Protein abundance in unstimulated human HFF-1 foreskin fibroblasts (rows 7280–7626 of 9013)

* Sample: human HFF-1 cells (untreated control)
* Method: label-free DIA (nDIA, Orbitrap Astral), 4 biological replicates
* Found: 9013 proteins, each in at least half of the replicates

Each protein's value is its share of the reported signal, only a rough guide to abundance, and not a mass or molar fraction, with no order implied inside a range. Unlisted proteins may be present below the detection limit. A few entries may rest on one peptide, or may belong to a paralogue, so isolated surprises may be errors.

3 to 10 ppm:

| gene | accession | name |
| --- | --- | --- |
| ABCA2 | Q9BZC7 | ATP-binding cassette sub-family A member 2 |
| ABHD6 | Q9BV23 | Monoacylglycerol lipase ABHD6 |
| ACVRL1 | P37023 | Activin receptor type-1-like |
| ADM | P35318 | Pro-adrenomedullin |
| ADNP2 | Q6IQ32 | Activity-dependent neuroprotector homeobox protein 2 |
| AGPAT2 | O15120 | 1-acyl-sn-glycerol-3-phosphate acyltransferase beta |
| ALAS1 | P13196 | 5-aminolevulinate synthase, non-specific, mitochondrial |
| ALDH3A1 | P30838 | Aldehyde dehydrogenase, dimeric NADP-preferring |
| ALKBH7 | Q9BT30 | Alpha-ketoglutarate-dependent dioxygenase alkB homolog 7, mitochondrial |
| ALKBH8 | Q96BT7 | tRNA (carboxymethyluridine(34)-5-O)-methyltransferase ALKBH8 |
| ALOX12B | O75342 | Arachidonate 12-lipoxygenase, 12R-type |
| ANGEL1 | Q9UNK9 | Protein angel homolog 1 |
| ANKH | Q9HCJ1 | Mineralization regulator ANKH |
| ANKRD11 | Q6UB99 | Ankyrin repeat domain-containing protein 11 |
| ANKRD29 | Q8N6D5 | Ankyrin repeat domain-containing protein 29 |
| ANKRD40 | Q6AI12 | Ankyrin repeat domain-containing protein 40 |
| ANKS3 | Q6ZW76 | Ankyrin repeat and SAM domain-containing protein 3 |
| AOX1 | Q06278 | Aldehyde oxidase |
| AP3S2 | P59780 | AP-3 complex subunit sigma-2 |
| APPBP2 | Q92624 | Amyloid protein-binding protein 2 |
| ARFRP1 | Q13795 | ADP-ribosylation factor-related protein 1 |
| ARHGAP24 | Q8N264 | Rho GTPase-activating protein 24 |
| ARHGAP6 | O43182 | Rho GTPase-activating protein 6 |
| ARID3A | Q99856 | AT-rich interactive domain-containing protein 3A |
| ARL10 | Q8N8L6 | ADP-ribosylation factor-like protein 10 |
| ARL4C | P56559 | ADP-ribosylation factor-like protein 4C |
| ASB8 | Q9H765 | Ankyrin repeat and SOCS box protein 8 |
| ASXL1 | Q8IXJ9 | Polycomb group protein ASXL1 |
| ATAT1 | Q5SQI0 | Alpha-tubulin N-acetyltransferase 1 |
| ATF2 | P15336 | Cyclic AMP-dependent transcription factor ATF-2 |
| ATG13 | O75143 | Autophagy-related protein 13 |
| ATP5MC2 | Q06055 | ATP synthase F(0) complex subunit C2, mitochondrial |
| ATP8B1 | O43520 | Phospholipid-transporting ATPase IC |
| B4GALT4 | O60513 | Beta-1,4-galactosyltransferase 4 |
| BBS1 | Q8NFJ9 | BBSome complex member BBS1 |
| BOK | Q9UMX3 | Bcl-2-related ovarian killer protein |
| BTBD9 | Q96Q07 | BTB/POZ domain-containing protein 9 |
| BTN3A2 | P78410 | Butyrophilin subfamily 3 member A2 |
| C3orf33 | Q6P1S2 | Protein C3orf33 |
| C5orf24 | Q7Z6I8 | UPF0461 protein C5orf24 |
| C6orf136 | Q5SQH8 | Uncharacterized protein C6orf136 |
| C6orf89 | Q6UWU4 | Bombesin receptor-activated protein C6orf89 |
| CBX6 | O95503 | Chromobox protein homolog 6 |
| CDH24 | Q86UP0 | Cadherin-24 |
| CDK19 | Q9BWU1 | Cyclin-dependent kinase 19 |
| CDK5RAP1 | Q96SZ6 | Mitochondrial tRNA methylthiotransferase CDK5RAP1 |
| CDK5RAP2 | Q96SN8 | CDK5 regulatory subunit-associated protein 2 |
| CDKN1B | P46527 | Cyclin-dependent kinase inhibitor 1B |
| CELF2 | O95319 | CUGBP Elav-like family member 2 |
| CELSR1 | Q9NYQ6 | Cadherin EGF LAG seven-pass G-type receptor 1 |
| CEP350 | Q5VT06 | Centrosome-associated protein 350 |
| CEP76 | Q8TAP6 | Centrosomal protein of 76 kDa |
| CLIC5 | Q9NZA1 | Chloride intracellular channel protein 5 |
| CLUAP1 | Q96AJ1 | Clusterin-associated protein 1 |
| CNK3/IPCEF1 | G9CGD6 | CNK3/IPCEF1 fusion protein |
| CNOT8 | Q9UFF9 | CCR4-NOT transcription complex subunit 8 |
| CNTLN | Q9NXG0 | Centlein |
| COX8A | P10176 | Cytochrome c oxidase subunit 8A, mitochondrial |
| CPXM2 | Q8N436 | Inactive carboxypeptidase-like protein X2 |
| CRCP | O75575 | DNA-directed RNA polymerase III subunit RPC9 |
| CRIM1 | Q9NZV1 | Cysteine-rich motor neuron 1 protein |
| CSF1 | P09603 | Macrophage colony-stimulating factor 1 |
| CUL9 | Q8IWT3 | Cullin-9 |
| CYB561 | P49447 | Transmembrane ascorbate-dependent reductase CYB561 |
| CYB5D2 | Q8WUJ1 | Neuferricin |
| CYP4V2 | Q6ZWL3 | Cytochrome P450 4V2 |
| CYTH1 | Q15438 | Cytohesin-1 |
| DDX55 | Q8NHQ9 | ATP-dependent RNA helicase DDX55 |
| DES | P17661 | Desmin |
| DHX32 | Q7L7V1 | Putative pre-mRNA-splicing factor ATP-dependent RNA helicase DHX32 |
| DLG3 | Q92796 | Disks large homolog 3 |
| DNAH12 | Q6ZR08 | Dynein axonemal heavy chain 12 |
| DNAJB5 | O75953 | DnaJ homolog subfamily B member 5 |
| DNAJC14 | Q6Y2X3 | DnaJ homolog subfamily C member 14 |
| DNAJC6 | O75061 | Auxilin |
| DNMT3A | Q9Y6K1 | DNA (cytosine-5)-methyltransferase 3A |
| DOLK | Q9UPQ8 | Dolichol kinase |
| DOP1A | Q5JWR5 | Protein DOP1A |
| DRAM2 | Q6UX65 | DNA damage-regulated autophagy modulator protein 2 |
| DUSP14 | O95147 | Dual specificity protein phosphatase 14 |
| DUSP22 | Q9NRW4 | Dual specificity protein phosphatase 22 |
| DYNC1I1 | O14576 | Cytoplasmic dynein 1 intermediate chain 1 |
| DYNC2LI1 | Q8TCX1 | Cytoplasmic dynein 2 light intermediate chain 1 |
| EDRF1 | Q3B7T1 | Erythroid differentiation-related factor 1 |
| EEF1AKMT1 | Q8WVE0 | EEF1A lysine methyltransferase 1 |
| ELF1 | P32519 | ETS-related transcription factor Elf-1 |
| ENKD1 | Q9H0I2 | Enkurin domain-containing protein 1 |
| EPHA4 | P54764 | Ephrin type-A receptor 4 |
| EPHB1 | P54762 | Ephrin type-B receptor 1 |
| ERF | P50548 | ETS domain-containing transcription factor ERF |
| EVA1B | Q9NVM1 | Protein eva-1 homolog B |
| FAM118B | Q9BPY3 | Protein FAM118B |
| FAM133A | Q8N9E0 | Protein FAM133A |
| FAM171A1 | Q5VUB5 | Protein FAM171A1 |
| FAM98C | Q17RN3 | Protein FAM98C |
| FAT4 | Q6V0I7 | Protocadherin Fat 4 |
| FBXL4 | Q9UKA2 | F-box/LRR-repeat protein 4 |
| FBXO28 | Q9NVF7 | F-box only protein 28 |
| FIBCD1 | Q8N539 | Fibrinogen C domain-containing protein 1 |
| FKBPL | Q9UIM3 | FK506-binding protein-like |
| FKTN | O75072 | Ribitol-5-phosphate transferase FKTN |
| FLRT1 | Q9NZU1 | Leucine-rich repeat transmembrane protein FLRT1 |
| FLT1 | P17948 | Vascular endothelial growth factor receptor 1 |
| FOXJ3 | Q9UPW0 | Forkhead box protein J3 |
| FRMD4A | Q9P2Q2 | FERM domain-containing protein 4A |
| FSAF1 | Q8NDD1 | 40S small subunit processome assembly factor 1 |
| GARRE1 | O15063 | Granule associated Rac and RHOG effector protein 1 |
| GGACT | Q9BVM4 | Gamma-glutamylaminecyclotransferase |
| GLI3 | P10071 | Transcriptional activator GLI3 |
| GMIP | Q9P107 | GEM-interacting protein |
| GNPTAB | Q3T906 | N-acetylglucosamine-1-phosphotransferase subunits alpha/beta |
| GON4L | Q3T8J9 | GON-4-like protein |
| GPN2 | Q9H9Y4 | GPN-loop GTPase 2 |
| GRAMD1B | Q3KR37 | Protein Aster-B |
| GRB10 | Q13322 | Growth factor receptor-bound protein 10 |
| GRK5 | P34947 | G protein-coupled receptor kinase 5 |
| GSTM4 | Q03013 | Glutathione S-transferase Mu 4 |
| HACD1 | B0YJ81 | Very-long-chain (3R)-3-hydroxyacyl-CoA dehydratase 1 |
| HAUS1 | Q96CS2 | HAUS augmin-like complex subunit 1 |
| HAUS3 | Q68CZ6 | HAUS augmin-like complex subunit 3 |
| HAUS8 | Q9BT25 | HAUS augmin-like complex subunit 8 |
| HMCN1 | Q96RW7 | Hemicentin-1 |
| HOOK2 | Q96ED9 | Protein Hook homolog 2 |
| HRH1 | P35367 | Histamine H1 receptor |
| HUS1 | O60921 | Checkpoint protein HUS1 |
| IDNK | Q5T6J7 | Probable gluconokinase |
| IFT46 | Q9NQC8 | Intraflagellar transport protein 46 homolog |
| IFT52 | Q9Y366 | Intraflagellar transport protein 52 homolog |
| IFT80 | Q9P2H3 | Intraflagellar transport protein 80 homolog |
| ING4 | Q9UNL4 | Inhibitor of growth protein 4 |
| JAM2 | P57087 | Junctional adhesion molecule B |
| JOSD2 | Q8TAC2 | Josephin-2 |
| KCTD21 | Q4G0X4 | BTB/POZ domain-containing protein KCTD21 |
| KIAA0513 | O60268 | Uncharacterized protein KIAA0513 |
| KIN | O60870 | DNA/RNA-binding protein KIN17 |
| KRT17 | Q04695 | Keratin, type I cytoskeletal 17 |
| KRT9 | P35527 | Keratin, type I cytoskeletal 9 |
| L3MBTL2 | Q969R5 | Lethal(3)malignant brain tumor-like protein 2 |
| LARP1B | Q659C4 | La-related protein 1B |
| LATS2 | Q9NRM7 | Serine/threonine-protein kinase LATS2 |
| LMBRD2 | Q68DH5 | G-protein coupled receptor-associated protein LMBRD2 |
| MAGI2 | Q86UL8 | Membrane-associated guanylate kinase, WW and PDZ domain-containing protein 2 |
| MAML2 | Q8IZL2 | Mastermind-like protein 2 |
| MAP3K6 | O95382 | Mitogen-activated protein kinase kinase kinase 6 |
| MAPK12 | P53778 | Mitogen-activated protein kinase 12 |
| MARVELD2 | Q8N4S9 | MARVEL domain-containing protein 2 |
| MAST4 | O15021 | Microtubule-associated serine/threonine-protein kinase 4 |
| MATN2 | O00339 | Matrilin-2 |
| MBD1 | Q9UIS9 | Methyl-CpG-binding domain protein 1 |
| MBIP | Q9NS73 | MAP3K12-binding inhibitory protein 1 |
| MED13 | Q9UHV7 | Mediator of RNA polymerase II transcription subunit 13 |
| MED19 | A0JLT2 | Mediator of RNA polymerase II transcription subunit 19 |
| MEGF8 | Q7Z7M0 | Multiple epidermal growth factor-like domains protein 8 |
| MEIS1 | O00470 | Homeobox protein Meis1 |
| MET | P08581 | Hepatocyte growth factor receptor |
| MFSD6 | Q6ZSS7 | Major facilitator superfamily domain-containing protein 6 |
| MGAT4B | Q9UQ53 | Alpha-1,3-mannosyl-glycoprotein 4-beta-N-acetylglucosaminyltransferase B |
| MKNK1 | Q9BUB5 | MAP kinase-interacting serine/threonine-protein kinase 1 |
| MKRN1 | Q9UHC7 | E3 ubiquitin-protein ligase makorin-1 |
| MOCOS | Q96EN8 | Molybdenum cofactor sulfurase |
| MON1A | Q86VX9 | Vacuolar fusion protein MON1 homolog A |
| MRNIP | Q6NTE8 | MRN complex-interacting protein |
| MRPL42 | Q9Y6G3 | Large ribosomal subunit protein mL42 |
| MTMR7 | Q9Y216 | Phosphatidylinositol-3-phosphate phosphatase MTMR7 |
| MX2 | P20592 | Interferon-induced GTP-binding protein Mx2 |
| NAF1 | Q96HR8 | H/ACA ribonucleoprotein complex non-core subunit NAF1 |
| NDUFA1 | O15239 | NADH dehydrogenase [ubiquinone] 1 alpha subcomplex subunit 1 |
| NEK4 | P51957 | Serine/threonine-protein kinase Nek4 |
| NEK6 | Q9HC98 | Serine/threonine-protein kinase Nek6 |
| NFXL1 | Q6ZNB6 | NF-X1-type zinc finger protein NFXL1 |
| NIPAL2 | Q9H841 | NIPA-like protein 2 |
| NMRK1 | Q9NWW6 | Nicotinamide riboside kinase 1 |
| NOMO1 | Q15155 | BOS complex subunit NOMO1 |
| NR2F6 | P10588 | Nuclear receptor subfamily 2 group F member 6 |
| NSL1 | Q96IY1 | Kinetochore-associated protein NSL1 homolog |
| NTHL1 | P78549 | Endonuclease III-like protein 1 |
| NTRK3 | Q16288 | NT-3 growth factor receptor |
| NUDT14 | O95848 | Uridine diphosphate glucose pyrophosphatase NUDT14 |
| NUDT18 | Q6ZVK8 | 8-oxo-dGDP phosphatase NUDT18 |
| OFD1 | O75665 | Centriole and centriolar satellite protein OFD1 |
| OGFOD2 | Q6N063 | 2-oxoglutarate and iron-dependent oxygenase domain-containing protein 2 |
| OXTR | P30559 | Oxytocin receptor |
| PAGE5 | Q96GU1 | P antigen family member 5 |
| PAMR1 | Q6UXH9 | Inactive serine protease PAMR1 |
| PANK1 | Q8TE04 | Pantothenate kinase 1 |
| PAPPA | Q13219 | Pappalysin-1 |
| PCDHGA4 | Q9Y5G9 | Protocadherin gamma-A4 |
| PCDHGB5 | Q9Y5G0 | Protocadherin gamma-B5 |
| PCGF2 | P35227 | Polycomb group RING finger protein 2 |
| PCMTD2 | Q9NV79 | Protein-L-isoaspartate O-methyltransferase domain-containing protein 2 |
| PGS1 | Q32NB8 | CDP-diacylglycerol--glycerol-3-phosphate 3-phosphatidyltransferase, mitochondrial |
| PHETA1 | Q8N4B1 | Sesquipedalian-1 |
| PHF1 | O43189 | PHD finger protein 1 |
| PHF10 | Q8WUB8 | PHD finger protein 10 |
| PHF20L1 | A8MW92 | PHD finger protein 20-like protein 1 |
| PHLDA1 | Q8WV24 | Pleckstrin homology-like domain family A member 1 |
| PIGB | Q92521 | GPI alpha-1,2-mannosyltransferase 3 |
| PIGV | Q9NUD9 | GPI alpha-1,6-mannosyltransferase 2 |
| PJA2 | O43164 | E3 ubiquitin-protein ligase Praja-2 |
| PKNOX2 | Q96KN3 | Homeobox protein PKNOX2 |
| PLCXD3 | Q63HM9 | PI-PLC X domain-containing protein 3 |
| PLXNA2 | O75051 | Plexin-A2 |
| PLXNA4 | Q9HCM2 | Plexin-A4 |
| POLE4 | Q9NR33 | DNA polymerase epsilon subunit 4 |
| POLR3H | Q9Y535 | DNA-directed RNA polymerase III subunit RPC8 |
| POLR3K | Q9Y2Y1 | DNA-directed RNA polymerase III subunit RPC10 |
| POLRMT | O00411 | DNA-directed RNA polymerase, mitochondrial |
| POMK | Q9H5K3 | Protein O-mannose kinase |
| PPP1R3G | B7ZBB8 | Protein phosphatase 1 regulatory subunit 3G |
| PRELID1 | Q9Y255 | PRELI domain-containing protein 1, mitochondrial |
| PRKD3 | O94806 | Serine/threonine-protein kinase D3 |
| PRMT9 | Q6P2P2 | Protein arginine N-methyltransferase 9 |
| PRR12 | Q9ULL5 | Proline-rich protein 12 |
| PSEN2 | P49810 | Presenilin-2 |
| PTX3 | P26022 | Pentraxin-related protein PTX3 |
| PUSL1 | Q8N0Z8 | tRNA pseudouridine synthase-like 1 |
| PYGO2 | Q9BRQ0 | Pygopus homolog 2 |
| RAB11A | P62491 | Ras-related protein Rab-11A |
| RASL11A | Q6T310 | Ras-like protein family member 11A |
| RBIS | Q8N0T1 | Ribosomal biogenesis factor |
| RBL2 | Q08999 | Retinoblastoma-like protein 2 |
| RCAN2 | Q14206 | Calcipressin-2 |
| RCBTB1 | Q8NDN9 | RCC1 and BTB domain-containing protein 1 |
| REL | Q04864 | Proto-oncogene c-Rel |
| RELB | Q01201 | Transcription factor RelB |
| RGL1 | Q9NZL6 | Ral guanine nucleotide dissociation stimulator-like 1 |
| RGL3 | Q3MIN7 | Ral guanine nucleotide dissociation stimulator-like 3 |
| RGS3 | P49796 | Regulator of G-protein signaling 3 |
| RHBDF2 | Q6PJF5 | Inactive rhomboid protein 2 |
| RILPL2 | Q969X0 | RILP-like protein 2 |
| RNF11 | Q9Y3C5 | RING finger protein 11 |
| RNF135 | Q8IUD6 | E3 ubiquitin-protein ligase RNF135 |
| RRAD | P55042 | GTP-binding protein RAD |
| RRN3 | Q9NYV6 | RNA polymerase I-specific transcription initiation factor RRN3 |
| RWDD2B | P57060 | RWD domain-containing protein 2B |
| S1PR2 | O95136 | Sphingosine 1-phosphate receptor 2 |
| SALL2 | Q9Y467 | Sal-like protein 2 |
| SANBR | Q6NSI8 | SANT and BTB domain regulator of class switch recombination |
| SAP30L | Q9HAJ7 | Histone deacetylase complex subunit SAP30L |
| SCAI | Q8N9R8 | Protein SCAI |
| SENP2 | Q9HC62 | Sentrin-specific protease 2 |
| SENP7 | Q9BQF6 | Sentrin-specific protease 7 |
| SGK3 | Q96BR1 | Serine/threonine-protein kinase Sgk3 |
| SH3BP5 | O60239 | SH3 domain-binding protein 5 |
| SH3RF1 | Q7Z6J0 | E3 ubiquitin-protein ligase SH3RF1 |
| SHB | Q15464 | SH2 domain-containing adapter protein B |
| SHISA4 | Q96DD7 | Protein shisa-4 |
| SIK2 | Q9H0K1 | Serine/threonine-protein kinase SIK2 |
| SIN3B | O75182 | Paired amphipathic helix protein Sin3b |
| SKP2 | Q13309 | S-phase kinase-associated protein 2 |
| SLC20A1 | Q8WUM9 | Sodium-dependent phosphate transporter 1 |
| SLC20A2 | Q08357 | Sodium-dependent phosphate transporter 2 |
| SLC9B2 | Q86UD5 | Sodium/hydrogen exchanger 9B2 |
| SMIM7 | Q9BQ49 | Small integral membrane protein 7 |
| SMIM8 | Q96KF7 | Small integral membrane protein 8 |
| SMUG1 | Q53HV7 | Single-strand selective monofunctional uracil DNA glycosylase |
| SNAP25 | P60880 | Synaptosomal-associated protein 25 |
| SNAP47 | Q5SQN1 | Synaptosomal-associated protein 47 |
| SNX13 | Q9Y5W8 | Sorting nexin-13 |
| SNX25 | Q9H3E2 | Sorting nexin-25 |
| SPIRE1 | Q08AE8 | Protein spire homolog 1 |
| SPRY4 | Q9C004 | Protein sprouty homolog 4 |
| SREBF2 | Q12772 | Sterol regulatory element-binding protein 2 |
| SSBP2 | P81877 | Single-stranded DNA-binding protein 2 |
| ST7 | Q9NRC1 | Suppressor of tumorigenicity 7 protein |
| STAG3 | Q9UJ98 | Cohesin subunit SA-3 |
| STARD5 | Q9NSY2 | StAR-related lipid transfer protein 5 |
| STIM2 | Q9P246 | Stromal interaction molecule 2 |
| STK11 | Q15831 | Serine/threonine-protein kinase STK11 |
| STK35 | Q8TDR2 | Serine/threonine-protein kinase 35 |
| STN1 | Q9H668 | CST complex subunit STN1 |
| SUPT3H | O75486 | Transcription initiation protein SPT3 homolog |
| TATDN2 | Q93075 | 3'-5' RNA nuclease TATDN2 |
| TBP | P20226 | TATA-box-binding protein |
| TBX15 | Q96SF7 | T-box transcription factor TBX15 |
| TCAF2 | A6NFQ2 | TRPM8 channel-associated factor 2 |
| TCEAL9 | Q9UHQ7 | Transcription elongation factor A protein-like 9 |
| TEAD3 | Q99594 | Transcriptional enhancer factor TEF-5 |
| TENM3 | Q9P273 | Teneurin-3 |
| TENT4A | Q5XG87 | Terminal nucleotidyltransferase 4A |
| TFPI2 | P48307 | Tissue factor pathway inhibitor 2 |
| THNSL2 | Q86YJ6 | Threonine synthase-like 2 |
| TM2D1 | Q9BX74 | TM2 domain-containing protein 1 |
| TMCO4 | Q5TGY1 | Transmembrane and coiled-coil domain-containing protein 4 |
| TMEM168 | Q9H0V1 | Transmembrane protein 168 |
| TMEM176B | Q3YBM2 | Transmembrane protein 176B |
| TMEM18 | Q96B42 | Transmembrane protein 18 |
| TMEM208 | Q9BTX3 | Transmembrane protein 208 |
| TMEM222 | Q9H0R3 | Transmembrane protein 222 |
| TMEM248 | Q9NWD8 | Transmembrane protein 248 |
| TMEM26 | Q6ZUK4 | Transmembrane protein 26 |
| TMEM51 | Q9NW97 | Transmembrane protein 51 |
| TMEM67 | Q5HYA8 | Meckelin |
| TMEM68 | Q96MH6 | DGAT1/2-independent enzyme synthesizing storage lipids |
| TMEM98 | Q9Y2Y6 | Transmembrane protein 98 |
| TMPRSS9 | Q7Z410 | Transmembrane protease serine 9 |
| TMTC1 | Q8IUR5 | Protein O-mannosyl-transferase TMTC1 |
| TNFRSF11B | O00300 | Tumor necrosis factor receptor superfamily member 11B |
| TNK2 | Q07912 | Activated CDC42 kinase 1 |
| TNKS | O95271 | Poly [ADP-ribose] polymerase tankyrase-1 |
| TNRC6A | Q8NDV7 | Trinucleotide repeat-containing gene 6A protein |
| TNRC6C | Q9HCJ0 | Trinucleotide repeat-containing gene 6C protein |
| TOX | O94900 | Thymocyte selection-associated high mobility group box protein TOX |
| TPPP3 | Q9BW30 | Tubulin polymerization-promoting protein family member 3 |
| TRAF3IP2 | O43734 | E3 ubiquitin ligase TRAF3IP2 |
| TRAK2 | O60296 | Trafficking kinesin-binding protein 2 |
| TREX1 | Q9NSU2 | Three-prime repair exonuclease 1 |
| TRIM37 | O94972 | E3 ubiquitin-protein ligase TRIM37 |
| TRIM41 | Q8WV44 | E3 ubiquitin-protein ligase TRIM41 |
| TRIT1 | Q9H3H1 | tRNA dimethylallyltransferase |
| TRMT13 | Q9NUP7 | tRNA:m(4)X modification enzyme TRM13 homolog |
| TRPC4AP | Q8TEL6 | Short transient receptor potential channel 4-associated protein |
| TRPV4 | Q9HBA0 | Transient receptor potential cation channel subfamily V member 4 |
| TSC22D3 | Q99576 | TSC22 domain family protein 3 |
| TSEN15 | Q8WW01 | tRNA-splicing endonuclease subunit Sen15 |
| TUBGCP5 | Q96RT8 | Gamma-tubulin complex component 5 |
| TUT1 | Q9H6E5 | Speckle targeted PIP5K1A-regulated poly(A) polymerase |
| TXNL4B | Q9NX01 | Thioredoxin-like protein 4B |
| TXNRD3 | Q86VQ6 | Thioredoxin reductase 3 |
| TYW1 | Q9NV66 | S-adenosyl-L-methionine-dependent tRNA 4-demethylwyosine synthase TYW1 |
| UBE3D | Q7Z6J8 | E3 ubiquitin-protein ligase E3D |
| UBN1 | Q9NPG3 | Ubinuclein-1 |
| UGCG | Q16739 | Ceramide glucosyltransferase |
| UIMC1 | Q96RL1 | BRCA1-A complex subunit RAP80 |
| ULBP2 | Q9BZM5 | UL16-binding protein 2 |
| UST | Q9Y2C2 | Uronyl 2-sulfotransferase |
| VLDLR | P98155 | Very low-density lipoprotein receptor |
| VPS54 | Q9P1Q0 | Vacuolar protein sorting-associated protein 54 |
| VRK3 | Q8IV63 | Serine/threonine-protein kinase VRK3 |
| WDFY2 | Q96P53 | WD repeat and FYVE domain-containing protein 2 |
| XPA | P23025 | DNA repair protein complementing XP-A cells |
| YIPF2 | Q9BWQ6 | Protein YIPF2 |
| ZBTB1 | Q9Y2K1 | Zinc finger and BTB domain-containing protein 1 |
| ZBTB4 | Q9P1Z0 | Zinc finger and BTB domain-containing protein 4 |
| ZCRB1 | Q8TBF4 | Zinc finger CCHC-type and RNA-binding motif-containing protein 1 |
| ZDHHC17 | Q8IUH5 | Palmitoyltransferase ZDHHC17 |
| ZFHX4 | Q86UP3 | Zinc finger homeobox protein 4 |
| ZKSCAN1 | P17029 | Zinc finger protein with KRAB and SCAN domains 1 |
| ZNF143 | P52747 | Zinc finger protein 143 |
| ZNF292 | O60281 | Zinc finger protein 292 |
| ZNF384 | Q8TF68 | Zinc finger protein 384 |
| ZNF451 | Q9Y4E5 | E3 SUMO-protein ligase ZNF451 |
| ZNF521 | Q96K83 | Zinc finger protein 521 |
| ZNF740 | Q8NDX6 | Zinc finger protein 740 |
| ZNF768 | Q9H5H4 | Zinc finger protein 768 |
| ZSCAN18 | Q8TBC5 | Zinc finger and SCAN domain-containing protein 18 |
| ZZZ3 | Q8IYH5 | ZZ-type zinc finger-containing protein 3 |